## Thiosulfate/3-mercaptopyruvate sulfurtransferase 2 (STR2), Arabidopsis thaliana

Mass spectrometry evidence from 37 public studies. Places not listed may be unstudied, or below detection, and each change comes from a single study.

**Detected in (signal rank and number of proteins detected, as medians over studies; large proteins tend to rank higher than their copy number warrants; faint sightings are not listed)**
• dry seed: no. 990 of 2800 (1 study)
• seed: no. 1700 of 7800 (1 study)
• whole plant: no. 1900 of 4500 (4 studies, 1200 to 2200)
• seedling: no. 2000 of 4800 (14 studies, middle half 1500 to 2400)
• leaf: no. 1700 of 3100 (8 studies, middle half 1400 to 1900)
• rosette: no. 1900 of 3800 (3 studies, 1600 to 2900)
• shoot: no. 2500 of 5200 (4 studies, 2000 to 4000)
• root: no. 2700 of 4700 (4 studies, 1700 to 4400)
• leaf epidermis (Arabidopsis thaliana with Fusarium graminearum): no. 2500 of 3600 (1 study)

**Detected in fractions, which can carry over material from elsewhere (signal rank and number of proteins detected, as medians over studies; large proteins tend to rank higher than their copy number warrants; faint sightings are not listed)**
• seed, monosomes: no. 1400 of 6300 (1 study)

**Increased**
• whole seedlings of Arabidopsis thaliana Col-0 grown 3 days in the dark | 72 h white light vs 0 h (etiolated) | 1.8x (n=3)
• whole seedlings of Arabidopsis thaliana Col-0 grown 3 days in the dark | 96 h white light vs 0 h (etiolated) | 1.9x (n=3)
• Arabidopsis thaliana plants | carbon starvation vs control with carbon, in atg5 knockout | 1.8x (n=4)
• Arabidopsis thaliana plants | nitrogen starvation vs control with nitrogen, in atg5 knockout | 2.8x (n=4)
• Arabidopsis thaliana plants | carbon starvation vs control with carbon, in atg7 knockout | 1.6x (n=4)
• Arabidopsis thaliana plants | nitrogen starvation vs control with nitrogen, in atg7 knockout | 2.5x (n=4); this study has 2 more such comparisons

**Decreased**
• wild-type Arabidopsis thaliana seedlings | heat acclimation (37 °C, 4.5 h) vs control 22 °C, wild type | 3.2x (n=3)
• rof1 rof2 double mutant Arabidopsis thaliana seedlings | heat acclimation (37 °C, 4.5 h) vs control 22 °C, rof1 rof2 double mutant | 2.7x (n=3)
• Arabidopsis thaliana Col-0 plants | nitrogen starvation vs control with nitrogen | 2.1x (n=4)